**PSEN1 (Presenilin-1), Homo sapiens (entries 1 to 165 of 331)**

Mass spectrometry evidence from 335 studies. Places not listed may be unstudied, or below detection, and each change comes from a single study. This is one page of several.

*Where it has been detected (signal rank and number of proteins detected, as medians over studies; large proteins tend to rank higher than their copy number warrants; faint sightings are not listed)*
* hepatocyte-like cells  #1000 of 3300 (1 study)
* induced hepatocytes  #1400 of 5900 (1 study)
* blood  #1200 of 3400 (1 study)
* T-REx-293 cells  #2000 of 8900 (1 study)
* HBLAK cells  #1100 of 2400 (1 study)
* KM12SM cells  #1900 of 6700 (1 study)
* brain organoids (Homo sapiens with Oropouche virus)  #1700 of 5200 (1 study)
* NCI-H2030 cells  #1800 of 6200 (1 study)
* macrophages  #1500 of 3600 (2 studies, 1100 to 2000)
* KM12C cells  #2100 of 6800 (1 study)
* ERα-CALUX cells  #1800 of 4700 (1 study)
* KYSE-270 cells  #2600 of 8300 (1 study)
* SK-MEL-2 cells  #2300 of 6600 (1 study)
* hepatic progenitor cells  #1700 of 3400 (1 study)
* AC16 cells  #2400 of 6500 (2 studies, 2100 to 2700)
* skeletal muscle myotubes  #1800 of 3600 (1 study)
* microglia  #2700 of 7200 (1 study)
* COR-L24 cells  #3000 of 8500 (1 study)
* soleus muscle  #2500 of 5800 (1 study)
* iPSC-derived myoblasts  #2500 of 5700 (1 study)
* olfactory bulb  #1900 of 3300 (1 study)
* trophoblast stem cells  #2200 of 4400 (1 study)
* stem cell-derived islets  #2300 of 4700 (1 study)
* intermediate monocytes  #2200 of 4100 (1 study)
* A431 cells  #3000 of 7900 (3 studies, 3000 to 4500)
* blood neutrophils  #2300 of 4300 (4 studies, 2000 to 3000)
* sperm  #2500 of 5000 (4 studies, 1500 to 2600)
* differentiated neural progenitor cells  #2700 of 5900 (1 study)
* liver metastasis  #2900 of 7000 (1 study)
* bile duct  #2400 of 4600 (1 study)
* T47D cells  #2500 of 5200 (2 studies, 1500 to 3600)
* monocyte-derived macrophages  #2700 of 5700 (5 studies, 1900 to 3700)
* head and neck squamous cell carcinoma tumor  #3400 of 9200 (1 study)
* EGI-1 cells  #2700 of 5800 (1 study)
* neutrophils  #2100 of 3200 (1 study)
* proximal tubular epithelial cells  #2900 of 6400 (1 study)
* DU145 cells  #2900 of 6200 (2 studies, 2500 to 3200)
* iPSC-derived neurons  #2700 of 5400 (2 studies)
* SW1990 cells  #3100 of 7000 (1 study)
* HGEK-16 gingival keratinocytes (Homo sapiens with Aggregatibacter actinomycetemcomitans)  #2100 of 3300 (1 study)
* BT-549 cells  #3100 of 7000 (1 study)
* THP-1 macrophages  #2800 of 5500 (3 studies, 2200 to 3800)
* pancreatic duct-like organoids  #2400 of 4200 (1 study)
* MCF10A cells  #3200 of 7300 (4 studies, 1700 to 5400)
* gingival fibroblasts (Homo sapiens with Human alphaherpesvirus 1)  #2700 of 5200 (1 study)
* fibroblasts  #3300 of 7600 (1 study)
* KBM-7 cells  #3300 of 7500 (1 study)
* trophectoderm-like cells  #3600 of 8600 (1 study)
* naive pluripotent stem cells  #2500 of 4300 (1 study)
* colorectal adenoma  #2800 of 5200 (2 studies, 2100 to 3400)
* K562 cells  #3300 of 7300 (5 studies, 2300 to 4600)
* urothelial tumor cells  #2400 of 3700 (1 study)
* Ewing sarcoma cells  #3400 of 7300 (1 study)
* retinal pigment epithelium  #3300 of 7100 (1 study)
* skin  #2700 of 4700 (1 study)
* placenta barrier model  #3300 of 7000 (1 study)
* LPS141 cells  #3200 of 6600 (1 study)
* THP-1 cells  #3100 of 6000 (7 studies, 2200 to 4100)
* intestinal organoid monolayers (Homo sapiens with microbial community)  #3200 of 6300 (1 study)
* cerebral organoids  #3600 of 7800 (1 study)
* MV4-11 cells  #2900 of 5200 (4 studies, 1700 to 6200)
* SIG-M5 cells  #3100 of 5800 (1 study)
* HAP1 cells  #3600 of 7800 (2 studies, 2500 to 4800)
* Merkel cell carcinoma xenograft tumor (Homo sapiens with Mus musculus)  #4300 of 11000 (1 study)
* SW1463 cells  #3800 of 8600 (1 study)
* MIA PaCa-2 cells  #3600 of 7300 (2 studies, 2800 to 4300)
* OV231 cells  #3500 of 7200 (1 study)
* ML-2 cells  #3200 of 5800 (1 study)
* HMy2.C1R cells  #3700 of 7700 (1 study)
* 22Rv1 cells  #3500 of 7000 (2 studies, 3400 to 3600)
* PC-3 cells  #3500 of 6900 (7 studies, 2500 to 4500)
* SK-MEL-28 cells  #4400 of 11000 (1 study)
* SU.86.86 cells  #3800 of 7900 (1 study)
* SW480 cells  #3500 of 6900 (5 studies, 2600 to 5900)
* PEO1 cells  #3400 of 6300 (1 study)
* ovarian tumor  #4100 of 8900 (1 study)
* cortical organoids  #3000 of 4800 (1 study)
* OCI-AML3 cells  #3400 of 6000 (1 study)
* dermal fibroblasts  #3500 of 6400 (3 studies, 3100 to 4400)
* IMR-90 cells  #3800 of 7500 (1 study)
* Caco-2 cells (Homo sapiens with Severe acute respiratory syndrome coronavirus 2)  #3500 of 6300 (2 studies, 2900 to 4100)
* OE33 cells  #3300 of 5500 (1 study)
* SW620 cells  #3600 of 6700 (2 studies, 3500 to 3700)
* prostate cancer cells  #4100 of 8400 (2 studies, 3700 to 4400)
* NB4 cells  #3100 of 4900 (2 studies, 2500 to 3700)
* A549 cells (Homo sapiens with Influenza A virus)  #4200 of 8800 (2 studies, 3400 to 5000)
* AGS cells  #3300 of 5300 (3 studies, 3200 to 3700)
* neural stem cells  #4100 of 8400 (2 studies, 3100 to 5200)
* iPSC-derived macrophages  #3300 of 5300 (3 studies, 780 to 3500)
* OCI-AML2 cells  #3500 of 6100 (1 study)
* jejunal enteroids  #3700 of 6700 (1 study)
* LNCaP cells  #3600 of 6400 (4 studies, 3400 to 4200)
* cholangiocytes  #3900 of 7500 (1 study)
* HEK293 cells  #3900 of 7100 (16 studies, middle half 3400 to 4500)
* Caco-2 cells  #3600 of 6300 (2 studies, 3000 to 4300)
* MDA-MB-231 cells  #3700 of 6400 (9 studies, middle half 3400 to 4200)
* iPSC-derived midbrain progenitor cells  #3800 of 6700 (1 study)
* HT-1080 cells  #4300 of 8900 (1 study)
* CD4+ CAR-T cells  #3300 of 5100 (1 study)
* jejunal mucosa  #3700 of 6400 (1 study)
* AML cells  #3600 of 6000 (1 study)
* SK-OV-3 cells  #3300 of 4800 (1 study)
* lung microvascular endothelial cells  #3200 of 4600 (1 study)
* Huh7 cells  #4100 of 7600 (7 studies, 2400 to 5300)
* telencephalic organoids  #3600 of 5900 (1 study)
* umbilical vein endothelial cells  #3500 of 5600 (2 studies)
* Huh7 cells (Homo sapiens with Severe acute respiratory syndrome coronavirus 2)  #4100 of 7600 (1 study)
* substantia nigra  #3400 of 5200 (1 study)
* granulosa cells  #3200 of 4600 (1 study)
* A549 cells  #4200 of 7500 (9 studies, middle half 3200 to 4600)
* craniopharyngioma  #3500 of 5300 (1 study)
* GP2d cells  #3900 of 6700 (1 study)
* KG-1a cells  #3700 of 6000 (1 study)
* MM1 cells  #3700 of 5900 (1 study)
* PNT1A cells  #3500 of 5300 (1 study)
* K029A cells  #3800 of 6300 (1 study)
* OCI-AML5 cells  #3700 of 5900 (1 study)
* 1BR3-hTERT cells  #4200 of 7400 (1 study)
* temporal cortex  #3500 of 5300 (1 study)
* pancreatic islets  #4000 of 6900 (1 study)
* Calu-3 cells  #4200 of 7400 (1 study)
* A549-ACE2 cells  #3700 of 5700 (1 study)
* LX-2 cells  #4200 of 7300 (2 studies, 3600 to 4700)
* glioblastoma  #4400 of 8300 (2 studies, 4200 to 4700)
* induced neurons  #4300 of 7600 (3 studies, 3500 to 4400)
* bronchial epithelial cells  #3600 of 5500 (1 study)
* induced pluripotent stem cells  #4300 of 7900 (10 studies, middle half 4000 to 5000)
* EA.hy926 cells  #4400 of 7900 (2 studies, 4200 to 4500)
* cultured cancer cells  #4500 of 8300 (1 study)
* iPSC-derived astrocytes (Homo sapiens with JC polyomavirus)  #4300 of 7600 (1 study)
* GSC456 glioblastoma stem cells  #4100 of 7000 (1 study)
* A549 cells (Homo sapiens with Human adenovirus C serotype 5)  #3700 of 5600 (1 study)
* patient-derived tumoroids  #4100 of 6600 (1 study)
* exocrine pancreas  #4100 of 6700 (1 study)
* cultured breast cell line  #4200 of 6900 (1 study)
* MCF7 cells  #4300 of 7500 (6 studies, 3900 to 5200)
* iPSC-derived astrocytes  #4100 of 6800 (2 studies, 3900 to 4400)
* iPSC-derived cardiomyocytes  #4100 of 6500 (3 studies, 3100 to 4500)
* Mono-Mac-6 cells  #3900 of 6000 (1 study)
* breast  #4300 of 7300 (1 study)
* SD-1 cells  #3800 of 5700 (1 study)
* N/TERT-1 keratinocytes  #4200 of 6900 (1 study)
* OVCAR-3 cells  #4700 of 8700 (2 studies, 3900 to 5400)
* CD4+ T cells  #4400 of 7700 (2 studies, 3700 to 5200)
* PL-21 cells  #3800 of 5700 (1 study)
* hESC-derived organoids  #4300 of 7200 (1 study)
* peripheral blood mononuclear cells  #3800 of 5700 (2 studies, 3400 to 4200)
* HCT116 cells  #4500 of 7700 (6 studies, 1700 to 6300)
* bronchial epithelial cells (Homo sapiens with Severe acute respiratory syndrome coronavirus 2)  #3700 of 5400 (1 study)
* SET-2 cells  #3900 of 5900 (1 study)
* T cells  #3700 of 5400 (1 study)
* Kasumi-1 cells  #3900 of 5900 (1 study)
* leukemic stem/progenitor cells  #4500 of 7800 (1 study)
* dermal microvascular endothelial cells  #4100 of 6500 (1 study)
* bronchial epithelial cells (Homo sapiens with Severe acute respiratory syndrome-related coronavirus)  #3800 of 5400 (1 study)
* gastric cancer cell lines  #4500 of 7500 (1 study)
* MOLM-13 cells  #3900 of 5800 (1 study)
* iPSC-derived neural cells  #4700 of 8300 (1 study)
* pancreatic neuroendocrine neoplasm  #4300 of 7000 (1 study)
* RKO cells  #4500 of 7400 (1 study)
* U-87 MG cells  #4500 of 7400 (1 study)
* cardiac organoids  #4200 of 6600 (1 study)
* KG-1 cells  #4100 of 6000 (1 study)
* NCI-H1975 cells  #4700 of 7900 (1 study)
* 293T cells  #4600 of 7600 (1 study)